Title: Lipid changes in the mouse infarct border zone 3 days after myocardial ischemia/reperfusion

Three days after temporary coronary artery ligation and reperfusion, the border zone around the infarct was dissected from mouse left ventricle. It is compared with left ventricle from sham-operated mice. This period is marked by macrophage clearance of dead tissue, and lipids were quantified by targeted LC-MS/MS.

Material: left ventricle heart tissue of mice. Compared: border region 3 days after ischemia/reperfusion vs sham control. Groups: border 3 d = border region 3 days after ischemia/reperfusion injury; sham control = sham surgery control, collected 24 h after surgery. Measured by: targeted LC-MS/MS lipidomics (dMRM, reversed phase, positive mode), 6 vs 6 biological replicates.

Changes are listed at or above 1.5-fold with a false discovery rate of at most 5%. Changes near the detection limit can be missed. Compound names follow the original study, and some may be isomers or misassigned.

Of 230 compounds tested, 61 were higher and 29 lower in “border 3 d” than in “sham control”.

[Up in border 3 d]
CE 20:2: 450×, 6/6 agree; CE 24:4: 75×, 6/6 agree; CE 24:5: 67×, 6/6 agree; CE 22:4: 60×, 6/6 agree; CE 22:5: 27×, 6/6 agree; HexCer 18:1;O2/16:0: 19×, 6/6 agree; HexCer 18:1;O2/24:1: 14×, 6/6 agree; CE 20:3: 13×, 6/6 agree; HexCer 18:1;O2/24:0: 10×, 6/6 agree; LPC O-18:1: 9.8×, 6/6 agree.
CE 22:6: 7.9×, 6/6 agree; PS 34:2: 7.2×, 6/6 agree; CE 20:5: 6.8×, 6/6 agree; PS 34:1: 6.6×, 6/6 agree; HexCer 18:1;O2/22:0: 5.8×, 6/6 agree; SM 42:3: 4.5×, 6/6 agree; CE 20:4: 4.4×, 6/6 agree; SM 34:2: 4×, 6/6 agree; Hex2Cer 18:1;O2/24:1: 3.8×, 6/6 agree; LPC O-16:0: 3.7×, 6/6 agree.
LPC O-18:0: 3.4×, 6/6 agree; Hex2Cer 18:1;O2/24:0: 3.3×, 6/6 agree; Cer 18:0;O2/24:1: 3.2×, 6/6 agree; PC 29:0: 3.2×, 6/6 agree; PC 30:0: 2.9×, 6/6 agree; SM 42:2: 2.7×, 6/6 agree; Cer 18:2;O2/24:1: 2.6×, 6/6 agree; GM3 18:1;O2/16:0: 2.5×, 6/6 agree; HexCer 18:1;O2/20:0: 2.5×, 6/6 agree; SM 32:2: 2.4×, 6/6 agree.
LPC 14:0: 2.4×, 6/6 agree; Cer 18:1;O2/24:1: 2.4×, 6/6 agree; SM 34:0: 2.3×, 6/6 agree; PC P-30:0: 2.3×, 6/6 agree; PC 32:1: 2.3×, 6/6 agree; PC 32:2: 2.2×, 6/6 agree; PC 33:1 or PC O-34:1: 2.2×, 6/6 agree; PE 32:1: 2.2×, 5/6 agree; LPC O-20:0: 2.1×, 6/6 agree; DG 18:0_20:4: 2.1×, 6/6 agree.
LPC O-22:0: 2.1×, 6/6 agree; PC 33:0: 2×, 6/6 agree; Sphingosine 18:2;O2: 2×, 6/6 agree; PC 32:3: 2×, 6/6 agree; Cer 18:1;O2/16:0: 1.9×, 6/6 agree; DG 16:0_20:4: 1.9×, 6/6 agree; Cer 18:0;O2/24:0: 1.9×, 6/6 agree; PC 34:0: 1.8×, 6/6 agree; PI 36:5: 1.8×, 6/6 agree; LPC 16:1: 1.8×, 6/6 agree.
PC 31:0 or PC O-32:0: 1.7×, 6/6 agree; Cer 18:1;O2/24:0: 1.7×, 6/6 agree; SM 42:1: 1.7×, 6/6 agree; PC 39:8 or PC O-40:8 or PC P-40:7: 1.6×, 6/6 agree; LPC P-17:0: 1.6×, 6/6 agree; PC 39:5 or PC O-40:5: 1.6×, 6/6 agree; Hex2Cer 18:1;O2/22:0: 1.6×, 5/6 agree; SM 43:1: 1.6×, 6/6 agree; LPC 24:0: 1.6×, 6/6 agree; PS 38:6: 1.6×, 6/6 agree.
LPC 20:2: 1.6×, 6/6 agree.

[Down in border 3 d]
DG 18:2_20:3: 3.4×, 6/6 agree; DG 18:2_18:2: 3.2×, 6/6 agree; PE 40:7: 2.9×, 6/6 agree; DG 18:1_20:3: 2.9×, 6/6 agree; DG 18:1_20:0: 2.8×, 6/6 agree; PC 33:3 or PC O-34:3 or PC P-34:2: 2.5×, 6/6 agree; DG 18:1_18:3: 2.5×, 6/6 agree; PE 36:4: 2.4×, 6/6 agree; PC 40:8: 2.4×, 6/6 agree; PC 40:6: 2.2×, 6/6 agree; PC 40:7: 2.1×, 6/6 agree; DG 18:1_18:2: 2.1×, 6/6 agree; LPC 22:6: 2×, 6/6 agree; Cer 18:1;O2/20:0: 2×, 6/6 agree; PC 40:5: 1.9×, 6/6 agree; PE 38:4: 1.9×, 6/6 agree.
PS 40:6: 1.8×, 5/6 agree; LPE 22:6: 1.8×, 6/6 agree; LPC 22:5: 1.8×, 6/6 agree; PE O-40:6 or PE P-40:5: 1.8×, 6/6 agree; PC 38:6: 1.8×, 6/6 agree; Cer 18:2;O2/22:0: 1.7×, 6/6 agree; PC O-36:5 or PC P-36:4: 1.7×, 6/6 agree; PC 36:4: 1.6×, 6/6 agree; PC 38:4: 1.6×, 5/6 agree; PC 37:6 or PC P-38:5: 1.6×, 6/6 agree; SM 38:2: 1.6×, 6/6 agree; PC 38:5: 1.5×, 6/6 agree; LPE 18:2: 1.5×, 6/6 agree.

Large increases in cholesteryl esters and hexosylceramides, with falls in polyunsaturated phosphatidylcholines, phosphatidylethanolamines and diacylglycerols, closely resemble the infarct at the same time. Both inflammatory infiltration and loss of cardiomyocytes fit this pattern. Manual dissection of the border may also carry over some infarct tissue.